# Proteins of extracellular vesicles released by cultured primary human brain microvascular endothelial cells (1 to 300 of 1504)

Conditioned medium was collected from untreated primary human brain microvascular endothelial cells after 24 h in medium with exosome-depleted fetal bovine serum. Cells and large debris were spun out, and extracellular vesicles were captured with magnetic beads carrying amphiphilic groups that bind lipid bilayers. The captured material was digested and measured by label-free data-independent acquisition mass spectrometry.

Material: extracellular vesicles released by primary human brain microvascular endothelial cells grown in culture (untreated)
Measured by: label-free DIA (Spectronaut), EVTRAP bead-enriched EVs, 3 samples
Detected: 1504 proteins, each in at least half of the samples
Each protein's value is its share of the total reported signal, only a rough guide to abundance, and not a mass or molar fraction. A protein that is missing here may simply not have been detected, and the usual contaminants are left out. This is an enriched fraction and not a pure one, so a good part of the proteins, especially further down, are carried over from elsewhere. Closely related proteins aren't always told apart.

Basement membrane-specific heparan sulfate proteoglycan core protein (HSPG2): 10%, known location: secreted and extracellular space; Thrombospondin-1 (THBS1): 9.1%, known location: secreted and cell surface; Actin, cytoplasmic 2 (ACTG1): 5.6%, known location: cytoplasm and cytoskeleton; Fibronectin (FN1): 4.1%, known location: secreted and extracellular space; Gelsolin (GSN): 1.8%, known location: cytoplasm and cytoskeleton; Pigment epithelium-derived factor (SERPINF1): 1.7%, known location: secreted and melanosome; Glyceraldehyde-3-phosphate dehydrogenase (GAPDH): 1.6%, known location: cytoplasm and cytosol; von Willebrand factor (VWF): 1.5%, known location: secreted and extracellular space.
Interstitial collagenase (MMP1): 1.4%, known location: secreted and extracellular space; Plasminogen activator inhibitor 1 (SERPINE1): 1.2%, known location: secreted; Vimentin (VIM): 1.1%, known location: cytoplasm and cytoskeleton; Semaphorin-4B (SEMA4B): 1%, known location: membrane; Tubulin alpha-1B chain (TUBA1B): 1%, known location: cytoplasm and cytoskeleton; Pyruvate kinase PKM (PKM): 1%, known location: cytoplasm and nucleus; Tubulin beta-4B chain (TUBB4B): 0.84%, known location: cytoplasm and cytoskeleton; Heat shock cognate 71 kDa protein (HSPA8): 0.83%, known location: cytoplasm and melanosome.
Alpha-enolase (ENO1): 0.81%, known location: cytoplasm and cell membrane; Elongation factor 1-alpha 1 (EEF1A1/EEF1A1P5): 0.79%, known location: cytoplasm and nucleus; Fibulin-1 (FBLN1): 0.76%, known location: secreted and extracellular space; Clusterin (CLU): 0.72%, known location: secreted and cytoplasm; Filamin-B (FLNB): 0.68%, known location: cytoplasm and cell cortex; Filamin-A (FLNA): 0.64%, known location: cytoplasm and cell cortex; Multimerin-1 (MMRN1): 0.63%, known location: secreted; Elongation factor 2 (EEF2): 0.56%, known location: cytoplasm and nucleus.
Talin-1 (TLN1): 0.55%, known location: cell projection and ruffle membrane; Collagen alpha-1(I) chain (COL1A1): 0.54%, known location: secreted and extracellular space; Heat shock protein HSP 90-beta (HSP90AB1): 0.53%, known location: cytoplasm and melanosome; Alpha-actinin-1 (ACTN1): 0.5%, known location: cytoplasm and cytoskeleton; Peroxiredoxin-1 (PRDX1): 0.49%, known location: cytoplasm and melanosome; Vinculin (VCL): 0.49%, known location: cell membrane and cell junction; Insulin-like growth factor-binding protein 2 (IGFBP2): 0.49%, known location: secreted; Cofilin-1 (CFL1): 0.48%, known location: nucleus and cytoplasm.
72 kDa type IV collagenase (MMP2): 0.48%, known location: secreted and extracellular space; Transketolase (TKT): 0.44%; Sulfhydryl oxidase 1 (QSOX1): 0.43%, known location: Golgi and secreted; Periostin (POSTN): 0.42%, known location: Golgi and secreted; Peptidyl-prolyl cis-trans isomerase A (PPIA): 0.41%, known location: cytoplasm and secreted; Fructose-bisphosphate aldolase A (ALDOA): 0.41%, known location: cytoplasm and myofibril; CCN family member 2 (CCN2): 0.4%, known location: secreted and extracellular space; Prosaposin (PSAP): 0.37%, known location: lysosome and secreted.
Transitional endoplasmic reticulum ATPase (VCP): 0.37%, known location: cytoplasm and cytosol; Collagen alpha-1(VI) chain (COL6A1): 0.37%, known location: secreted and extracellular space; Collagen alpha-2(I) chain (COL1A2): 0.34%, known location: secreted and extracellular space; Insulin-like growth factor-binding protein 4 (IGFBP4): 0.33%, known location: secreted; Annexin A2 (ANXA2): 0.33%, known location: secreted and extracellular space; Prelamin-A/C (LMNA): 0.33%, known location: nucleus and nucleoplasm; Myosin-9 (MYH9): 0.33%, known location: cytoplasm and cytoskeleton; Cytoplasmic aconitate hydratase (ACO1): 0.33%, known location: cytoplasm and cytosol.
Peroxidasin homolog (PXDN): 0.32%, known location: secreted and extracellular space; Moesin (MSN): 0.3%, known location: cell membrane and cytoplasm; L-lactate dehydrogenase A chain (LDHA): 0.3%, known location: cytoplasm; EGF-containing fibulin-like extracellular matrix protein 1 (EFEMP1): 0.3%, known location: secreted and extracellular space; Heat shock protein beta-1 (HSPB1): 0.29%, known location: cytoplasm and nucleus; Phosphoglycerate kinase 1 (PGK1): 0.29%, known location: cytoplasm and cytosol; Growth/differentiation factor 2 (GDF2): 0.28%, known location: secreted; Protein-glutamine gamma-glutamyltransferase 2 (TGM2): 0.28%, known location: cytoplasm and cytosol.
Thrombospondin-4 (THBS4): 0.27%, known location: endoplasmic reticulum and sarcoplasmic reticulum; Pentraxin-related protein PTX3 (PTX3): 0.25%, known location: secreted; Radixin (RDX): 0.25%, known location: cell membrane and cytoplasm; NME1-NME2: 0.25%; Chloride intracellular channel protein 1 (CLIC1): 0.24%, known location: nucleus and cytoplasm; Lumican (LUM): 0.24%, known location: secreted and extracellular space; L-lactate dehydrogenase B chain (LDHB): 0.23%, known location: cytoplasm and mitochondrion; Plectin (PLEC): 0.22%, known location: cytoplasm and cytoskeleton.
Fascin (FSCN1): 0.21%, known location: cytoplasm and cytosol; Thioredoxin domain-containing protein 5 (TXNDC5): 0.21%, known location: endoplasmic reticulum; Clathrin heavy chain 1 (CLTC): 0.21%, known location: cytoplasmic vesicle membrane and membrane; Nucleobindin-1 (NUCB1): 0.2%, known location: Golgi and cytoplasm; Alpha-amylase 1A (AMY1A/AMY2B): 0.19%, known location: secreted; Small ribosomal subunit protein RACK1 (RACK1): 0.19%, known location: cell membrane and cytoplasm; Insulin-like growth factor 2 (IGF2): 0.19%, known location: secreted; Endoplasmic reticulum chaperone BiP (HSPA5): 0.19%, known location: endoplasmic reticulum and melanosome.
Heat shock 70 kDa protein 1B (HSPA1B/HSPA1A): 0.18%, known location: cytoplasm and cytoskeleton; Cathepsin B (CTSB): 0.18%, known location: lysosome and melanosome; Elongation factor 1-gamma (EEF1G): 0.18%; Protein disulfide-isomerase A3 (PDIA3): 0.18%, known location: endoplasmic reticulum and melanosome; Collagen alpha-1(III) chain (COL3A1): 0.18%, known location: secreted and extracellular space; Transgelin-2 (TAGLN2): 0.17%; Ubiquitin-like modifier-activating enzyme 1 (UBA1): 0.17%, known location: cytoplasm and mitochondrion; Galectin-1 (LGALS1): 0.17%, known location: secreted and extracellular space.
Progranulin (GRN): 0.17%, known location: secreted and lysosome; Profilin-1 (PFN1): 0.17%, known location: cytoplasm and cytoskeleton; WD repeat-containing protein 1 (WDR1): 0.17%, known location: cytoplasm and cytoskeleton; Lysyl oxidase homolog 2 (LOXL2): 0.16%, known location: secreted and extracellular space; Tropomyosin alpha-4 chain (TPM4): 0.16%, known location: cytoplasm and cytoskeleton; Collagen alpha-1(V) chain (COL5A1): 0.16%, known location: secreted and extracellular space; Eukaryotic initiation factor 4A-II (EIF4A2): 0.16%; Histone H4 (H4C1): 0.16%, known location: nucleus and chromosome.
Heat shock protein HSP 90-alpha (HSP90AA1): 0.15%, known location: nucleus and cytoplasm; Coagulation factor X (F10): 0.15%, known location: secreted; Small ribosomal subunit protein uS2 (RPSA): 0.15%, known location: cell membrane and cytoplasm; GTP-binding nuclear protein Ran (RAN): 0.15%, known location: nucleus and cytoplasm; Actin, aortic smooth muscle (ACTA2/ACTG2): 0.15%, known location: cytoplasm and cytoskeleton; Tropomyosin alpha-3 chain (TPM3): 0.14%, known location: cytoplasm and cytoskeleton; Eukaryotic initiation factor 4A-I (EIF4A1): 0.14%, known location: cytoplasm and perinuclear region; Follistatin-related protein 1 (FSTL1): 0.14%, known location: secreted.
Alpha-actinin-4 (ACTN4): 0.14%, known location: nucleus and cytoplasm; 6-phosphogluconate dehydrogenase, decarboxylating (PGD): 0.14%, known location: cytoplasm; Small ribosomal subunit protein uS3 (RPS3): 0.13%, known location: cytoplasm and nucleus; Contactin-1 (CNTN1): 0.13%, known location: cell membrane; Synaptic vesicle membrane protein VAT-1 homolog (VAT1): 0.13%, known location: cytoplasm and mitochondrion; Insulin-like growth factor-binding protein 7 (IGFBP7): 0.12%, known location: secreted; Tissue-type plasminogen activator (PLAT): 0.12%, known location: secreted and extracellular space; Metalloproteinase inhibitor 2 (TIMP2): 0.12%, known location: secreted.
Amyloid-beta precursor protein (APP): 0.12%, known location: cell membrane and membrane; Peptidyl-prolyl cis-trans isomerase B (PPIB): 0.12%, known location: virion and endoplasmic reticulum; Cartilage oligomeric matrix protein (COMP): 0.12%, known location: secreted and extracellular space; Peroxiredoxin-6 (PRDX6): 0.12%, known location: cytoplasm and lysosome; Heterogeneous nuclear ribonucleoproteins A2/B1 (HNRNPA2B1): 0.12%, known location: nucleus and nucleoplasm; Tyrosine-protein kinase receptor Tie-1 (TIE1): 0.12%, known location: cell membrane; Apolipoprotein E (APOE): 0.12%, known location: secreted and extracellular space; Laminin subunit gamma-1 (LAMC1): 0.11%, known location: secreted and extracellular space.
Protein disulfide-isomerase A6 (PDIA6): 0.11%, known location: endoplasmic reticulum and cell membrane; T-complex protein 1 subunit theta (CCT8): 0.11%, known location: cytoplasm and cytoskeleton; Myosin light polypeptide 6 (MYL6): 0.11%; Laminin subunit beta-1 (LAMB1): 0.11%, known location: secreted and extracellular space; Fatty acid synthase (FASN): 0.11%, known location: cytoplasm and melanosome; Laminin subunit alpha-4 (LAMA4): 0.11%, known location: secreted and extracellular space; Mimecan (OGN): 0.11%, known location: secreted and extracellular space; Calsyntenin-1 (CLSTN1): 0.1%, known location: postsynaptic cell membrane and endoplasmic reticulum.
Filamin-C (FLNC): 0.1%, known location: cytoplasm and membrane; Endoplasmin (HSP90B1): 0.1%, known location: endoplasmic reticulum and sarcoplasmic reticulum lumen; Testican-1 (SPOCK1): 0.1%, known location: secreted and extracellular space; Tubulin beta-6 chain (TUBB6): 0.1%, known location: cytoplasm and cytoskeleton; Serine protease HTRA1 (HTRA1): 0.1%, known location: cell membrane and secreted; 116 kDa U5 small nuclear ribonucleoprotein component (EFTUD2): 0.1%, known location: nucleus; Actin-related protein 3 (ACTR3): 0.097%, known location: cytoplasm and cytoskeleton; Rab GDP dissociation inhibitor beta (GDI2): 0.097%, known location: cytoplasm and membrane.
Fibrillin-1 (FBN1): 0.097%, known location: secreted and extracellular space; Procollagen-lysine,2-oxoglutarate 5-dioxygenase 1 (PLOD1): 0.097%, known location: rough endoplasmic reticulum membrane; Malate dehydrogenase, mitochondrial (MDH2): 0.097%, known location: mitochondrion; Dihydropyrimidinase-related protein 2 (DPYSL2): 0.095%, known location: cytoplasm and cytosol; Serpin H1 (SERPINH1): 0.095%, known location: endoplasmic reticulum; Prolow-density lipoprotein receptor-related protein 1 (LRP1): 0.092%, known location: cell membrane and membrane; T-complex protein 1 subunit gamma (CCT3): 0.091%, known location: cytoplasm; Sushi repeat-containing protein SRPX (SRPX): 0.091%, known location: cell surface.
Peroxiredoxin-2 (PRDX2): 0.091%, known location: cytoplasm; Spliceosome RNA helicase DDX39B (DDX39B): 0.089%, known location: nucleus and cytoplasm; Protein S100-A6 (S100A6): 0.089%, known location: nucleus and cytoplasm; Collagen alpha-1(II) chain (COL2A1): 0.089%, known location: secreted and extracellular space; Nidogen-1 (NID1): 0.089%, known location: secreted and extracellular space; Actin-related protein 2/3 complex subunit 4 (ARPC4): 0.088%, known location: cytoplasm and cytoskeleton; Hepatocyte growth factor activator serine protease (HGFAC): 0.088%, known location: secreted; Heterogeneous nuclear ribonucleoprotein A1 (HNRNPA1): 0.088%, known location: nucleus and cytoplasm.
14-3-3 protein zeta/delta (YWHAZ): 0.087%, known location: cytoplasm and melanosome; Adenosylhomocysteinase (AHCY): 0.086%, known location: cytoplasm and melanosome; Neuroblast differentiation-associated protein AHNAK (AHNAK): 0.085%, known location: nucleus; Plastin-3 (PLS3): 0.085%, known location: cytoplasm; Isocitrate dehydrogenase [NADP] cytoplasmic (IDH1): 0.084%, known location: cytoplasm and cytosol; Ras-related C3 botulinum toxin substrate 1 (RAC1): 0.084%, known location: cell membrane and melanosome; Tubulin beta chain (TUBB): 0.082%, known location: cytoplasm and cytoskeleton; POTE ankyrin domain family member J (POTEJ): 0.082%.
Heterogeneous nuclear ribonucleoprotein K (HNRNPK): 0.082%, known location: cytoplasm and nucleus; Matrix Gla protein (MGP): 0.082%, known location: secreted; Triosephosphate isomerase (TPI1): 0.082%, known location: cytoplasm; Hedgehog-interacting protein (HHIP): 0.078%, known location: cell membrane and secreted; Fermitin family homolog 3 (FERMT3): 0.078%, known location: cell projection and podosome; Collagen alpha-1(XVIII) chain (COL18A1): 0.077%, known location: secreted and extracellular space; Thioredoxin reductase 1, cytoplasmic (TXNRD1): 0.077%, known location: cytoplasm and nucleus; Ras GTPase-activating-like protein IQGAP1 (IQGAP1): 0.077%, known location: cell membrane and nucleus.
14-3-3 protein epsilon (YWHAE): 0.076%, known location: nucleus and cytoplasm; Complement factor H (CFH): 0.075%, known location: secreted; Spectrin alpha chain, non-erythrocytic 1 (SPTAN1): 0.075%, known location: cytoplasm and cytoskeleton; ATP-citrate synthase (ACLY): 0.074%, known location: cytoplasm and cytosol; Adenylyl cyclase-associated protein 1 (CAP1): 0.074%, known location: cell membrane; SPARC (SPARC): 0.073%, known location: secreted and extracellular space; Phospholipid transfer protein (PLTP): 0.073%, known location: secreted and nucleus; Glucose-6-phosphate 1-dehydrogenase (G6PD): 0.073%, known location: cytoplasm and cytosol.
Nucleolin (NCL): 0.073%, known location: nucleus and nucleolus; ATP-dependent 6-phosphofructokinase, platelet type (PFKP): 0.072%, known location: cytoplasm; Spectrin beta chain, non-erythrocytic 1 (SPTBN1): 0.072%, known location: cytoplasm and cytoskeleton; T-complex protein 1 subunit delta (CCT4): 0.07%, known location: cytoplasm and melanosome; Eukaryotic translation initiation factor 5A-1 (EIF5A): 0.07%, known location: cytoplasm and nucleus; Staphylococcal nuclease domain-containing protein 1 (SND1): 0.07%, known location: cytoplasm and nucleus; Transforming growth factor-beta-induced protein ig-h3 (TGFBI): 0.069%, known location: secreted and extracellular space; Latent-transforming growth factor beta-binding protein 2 (LTBP2): 0.069%, known location: secreted and extracellular space.
Histone H1.4 (H1-4): 0.069%, known location: nucleus and chromosome; Tubulin beta-3 chain (TUBB3): 0.068%, known location: cytoplasm and cytoskeleton; Stress-induced-phosphoprotein 1 (STIP1): 0.066%, known location: cytoplasm and nucleus; Fibromodulin (FMOD): 0.066%, known location: secreted and extracellular space; Ras-related protein Rap-1b (RAP1B): 0.065%, known location: cell membrane and cytoplasm; Histone H3.3 (H3-3A/H3C1/H3-4/…): 0.065%, known location: nucleus and chromosome; Polypyrimidine tract-binding protein 1 (PTBP1): 0.064%, known location: nucleus; Large ribosomal subunit protein uL10 (RPLP0): 0.064%, known location: nucleus and cytoplasm.
Stathmin (STMN1): 0.064%, known location: cytoplasm and cytoskeleton; Sushi repeat-containing protein SRPX2 (SRPX2): 0.063%, known location: secreted and cytoplasm; Threonine--tRNA ligase 1, cytoplasmic (TARS1): 0.063%, known location: cytoplasm; Elongation factor 1-delta (EEF1D): 0.063%, known location: nucleus; Large ribosomal subunit protein P1 (RPLP1): 0.063%; Interleukin enhancer-binding factor 2 (ILF2): 0.063%, known location: nucleus and nucleolus; Interleukin-1 receptor-like 1 (IL1RL1): 0.063%, known location: cell membrane and secreted; Histone H1.5 (H1-5): 0.063%, known location: nucleus and chromosome.
Stress-70 protein, mitochondrial (HSPA9): 0.061%, known location: mitochondrion and nucleus; Chloride intracellular channel protein 4 (CLIC4): 0.061%, known location: cytoplasm and cytoskeleton; Serine/threonine-protein phosphatase 2A 65 kDa regulatory subunit A alpha isoform (PPP2R1A): 0.061%, known location: cytoplasm and nucleus; 10 kDa heat shock protein, mitochondrial (HSPE1): 0.061%, known location: mitochondrion; T-complex protein 1 subunit alpha (TCP1): 0.06%, known location: cytoplasm and cytosol; Ras suppressor protein 1 (RSU1): 0.059%; Fructose-bisphosphate aldolase C (ALDOC): 0.059%; Transcobalamin-2 (TCN2): 0.059%, known location: secreted.
Coronin-1C (CORO1C): 0.059%, known location: cell membrane and cell projection; Proteasome subunit alpha type-1 (PSMA1): 0.059%, known location: cytoplasm and nucleus; Collagen alpha-3(VI) chain (COL6A3): 0.059%, known location: secreted and extracellular space; Large ribosomal subunit protein P2 (RPLP2): 0.058%; Small ribosomal subunit protein uS8 (RPS15A): 0.058%, known location: cytoplasm and nucleus; ADP-ribosylation factor 3 (ARF3/ARF1): 0.058%, known location: Golgi and cytoplasm; Neutral alpha-glucosidase AB (GANAB): 0.057%, known location: endoplasmic reticulum and Golgi; Ras-related protein Rab-11B (RAB11B): 0.057%, known location: recycling endosome membrane and cytoplasmic vesicle.
Importin subunit beta-1 (KPNB1): 0.057%, known location: cytoplasm and nucleus; T-complex protein 1 subunit beta (CCT2): 0.057%, known location: cytoplasm; Proteasome subunit alpha type-6 (PSMA6): 0.056%, known location: cytoplasm and nucleus; Actin-related protein 2/3 complex subunit 2 (ARPC2): 0.056%, known location: cytoplasm and cytoskeleton; F-actin-capping protein subunit alpha-2 (CAPZA2): 0.056%; Interleukin enhancer-binding factor 3 (ILF3): 0.056%, known location: nucleus and nucleolus; Large ribosomal subunit protein eL30 (RPL30): 0.056%, known location: cytoplasm; Cytoplasmic dynein 1 heavy chain 1 (DYNC1H1): 0.055%, known location: cytoplasm and cytoskeleton.
Poly(rC)-binding protein 2 (PCBP2): 0.055%, known location: nucleus and cytoplasm; Ubiquitin carboxyl-terminal hydrolase isozyme L1 (UCHL1): 0.055%, known location: cytoplasm and endoplasmic reticulum; Nicotinamide phosphoribosyltransferase (NAMPT): 0.055%, known location: nucleus and cytoplasm; Transaldolase (TALDO1): 0.055%, known location: nucleus and cytoplasm; Biglycan (BGN): 0.055%, known location: secreted and extracellular space; 60 kDa heat shock protein, mitochondrial (HSPD1): 0.054%, known location: mitochondrion; Nucleophosmin (NPM1): 0.053%, known location: nucleus and nucleolus; Glutathione S-transferase P (GSTP1): 0.052%, known location: cytoplasm and mitochondrion.
Small ribosomal subunit protein eS12 (RPS12): 0.052%, known location: cytoplasm and nucleus; Ras-related protein Rab-7a (RAB7A): 0.051%, known location: cytoplasmic vesicle and phagosome membrane; Neuropilin-1 (NRP1): 0.051%, known location: secreted and mitochondrion; Rho GDP-dissociation inhibitor 1 (ARHGDIA): 0.05%, known location: cytoplasm; T-complex protein 1 subunit eta (CCT7): 0.05%, known location: cytoplasm; Myosin regulatory light chain 12A (MYL12A/MYL12B): 0.049%; Actin-related protein 2/3 complex subunit 3 (ARPC3): 0.049%, known location: cytoplasm and cytoskeleton; Catenin alpha-1 (CTNNA1): 0.049%, known location: cytoplasm and cytoskeleton.
Histone H2A type 1 (H2AC11/H2AC7/H2AC20/…): 0.048%, known location: nucleus and chromosome; Caveolae-associated protein 1 (CAVIN1): 0.048%, known location: membrane and caveola; ATP-dependent RNA helicase A (DHX9): 0.048%, known location: nucleus and nucleoplasm; Aldehyde dehydrogenase 1A1 (ALDH1A1): 0.048%, known location: cytoplasm and cytosol; Adenylate kinase isoenzyme 1 (AK1): 0.047%, known location: cytoplasm; Small ribosomal subunit protein uS4 (RPS9): 0.047%, known location: cytoplasm and nucleus; Polyadenylate-binding protein 1 (PABPC1): 0.047%, known location: cytoplasm and stress granule; Matrix metalloproteinase-14 (MMP14): 0.046%, known location: cell membrane and melanosome.
X-ray repair cross-complementing protein 6 (XRCC6): 0.046%, known location: nucleus and chromosome; Heat shock 70 kDa protein 4 (HSPA4): 0.046%, known location: cytoplasm; Heterogeneous nuclear ribonucleoprotein U (HNRNPU): 0.045%, known location: nucleus and chromosome; Histone H2B type 1-K (H2BC12/H2BC5/H2BC4/…): 0.045%, known location: nucleus and chromosome; X-ray repair cross-complementing protein 5 (XRCC5): 0.045%, known location: nucleus and nucleolus; Annexin A1 (ANXA1): 0.045%, known location: nucleus and cytoplasm; Serpin B9 (SERPINB9): 0.044%, known location: cytoplasm; Receptor-type tyrosine-protein phosphatase F (PTPRF): 0.044%, known location: membrane.
Heterogeneous nuclear ribonucleoproteins C1/C2 (HNRNPC): 0.044%, known location: nucleus; Hepatocyte growth factor-like protein (MST1): 0.044%, known location: secreted; F-actin-capping protein subunit beta (CAPZB): 0.044%, known location: cytoplasm and cytoskeleton; Proteasome subunit beta type-1 (PSMB1): 0.044%, known location: cytoplasm and nucleus; 14-3-3 protein theta (YWHAQ): 0.044%, known location: cytoplasm; Cytosolic non-specific dipeptidase (CNDP2): 0.043%, known location: cytoplasm; Tubulin alpha-3E chain (TUBA3E): 0.043%, known location: cytoplasm and cytoskeleton; Beta-hexosaminidase subunit beta (HEXB): 0.043%, known location: lysosome and cytoplasmic vesicle.
Macrophage migration inhibitory factor (MIF): 0.042%, known location: secreted and cytoplasm; BTB/POZ domain-containing protein KCTD12 (KCTD12): 0.042%, known location: presynaptic cell membrane and postsynaptic cell membrane; Dihydropyrimidinase-related protein 3 (DPYSL3): 0.042%, known location: cytoplasm and cell projection; Annexin A5 (ANXA5): 0.042%; Vasodilator-stimulated phosphoprotein (VASP): 0.042%, known location: cytoplasm and cytoskeleton; Lamin-B2 (LMNB2): 0.041%, known location: nucleus; ATP synthase F(1) complex subunit alpha, mitochondrial (ATP5F1A): 0.041%, known location: mitochondrion and cell membrane; Bifunctional purine biosynthesis protein ATIC (ATIC): 0.04%, known location: cytoplasm and cytosol.
Destrin (DSTN): 0.039%; ADAMTS-like protein 2 (ADAMTSL2): 0.039%, known location: secreted; Actin-related protein 2/3 complex subunit 1B (ARPC1B): 0.039%, known location: cytoplasm and cytoskeleton; Coatomer subunit alpha (COPA): 0.038%, known location: cytoplasm and Golgi; Large ribosomal subunit protein uL11 (RPL12): 0.037%, known location: cytoplasm; Phosphatidylethanolamine-binding protein 1 (PEBP1): 0.037%, known location: cytoplasm; Heterogeneous nuclear ribonucleoprotein Q (SYNCRIP): 0.037%, known location: cytoplasm and microsome; Eukaryotic translation initiation factor 2 subunit 3 (EIF2S3): 0.037%, known location: cytoplasm and cytosol.
Cation-independent mannose-6-phosphate receptor (IGF2R): 0.037%, known location: Golgi and endosome membrane; Agrin (AGRN): 0.037%, known location: secreted and extracellular space; Glycine--tRNA ligase (GARS1): 0.037%, known location: cytoplasm and cell projection; T-complex protein 1 subunit zeta (CCT6A): 0.036%, known location: cytoplasm; Probable ATP-dependent RNA helicase DDX5 (DDX5): 0.036%, known location: nucleus and nucleolus; Neuropilin-2 (NRP2): 0.036%, known location: membrane and secreted; C-1-tetrahydrofolate synthase, cytoplasmic (MTHFD1): 0.036%, known location: cytoplasm; T-complex protein 1 subunit epsilon (CCT5): 0.036%, known location: cytoplasm and cytoskeleton.
Heterogeneous nuclear ribonucleoprotein D0 (HNRNPD): 0.036%, known location: nucleus and cytoplasm; Rho-related GTP-binding protein RhoC (RHOC/RHOA): 0.035%, known location: cell membrane and cleavage furrow; Cullin-associated NEDD8-dissociated protein 1 (CAND1): 0.035%, known location: cytoplasm and nucleus; Small ribosomal subunit protein eS1 (RPS3A): 0.035%, known location: cytoplasm and nucleus; Protein disulfide-isomerase A4 (PDIA4): 0.035%, known location: endoplasmic reticulum and melanosome; Proliferation-associated protein 2G4 (PA2G4): 0.035%, known location: cytoplasm and nucleus; Proteasome subunit alpha type-7 (PSMA7): 0.035%, known location: cytoplasm and nucleus; 14-3-3 protein beta/alpha (YWHAB): 0.035%, known location: cytoplasm and melanosome.
A disintegrin and metalloproteinase with thrombospondin motifs 13 (ADAMTS13): 0.034%, known location: secreted; Complement factor D (CFD): 0.034%, known location: secreted; Small ribosomal subunit protein uS13 (RPS18): 0.034%, known location: cytoplasm; Phosphoglycerate mutase 1 (PGAM1): 0.034%; Guanine nucleotide-binding protein G(I)/G(S)/G(T) subunit beta-1 (GNB1): 0.034%; Immunoglobulin lambda-like polypeptide 5 (IGLL5): 0.034%, known location: secreted; Insulin-like growth factor 1 (IGF1): 0.034%, known location: secreted; Cathepsin D (CTSD): 0.034%, known location: lysosome and melanosome.
Palmitoyl-protein thioesterase 1 (PPT1): 0.033%, known location: lysosome and secreted; Serine--tRNA ligase, cytoplasmic (SARS1): 0.033%, known location: cytoplasm and nucleus; Glutathione S-transferase omega-1 (GSTO1): 0.033%, known location: cytoplasm and cytosol; Puromycin-sensitive aminopeptidase (NPEPPS): 0.033%, known location: cytoplasm and cytosol.

Many of the top proteins are endothelial secretory or matrix products, including perlecan, thrombospondin-1, fibronectin, von Willebrand factor, multimerin-1, plasminogen activator inhibitor 1 and interstitial collagenase, suggesting that bead capture from medium also brings down soluble secreted and matrix proteins alongside vesicles.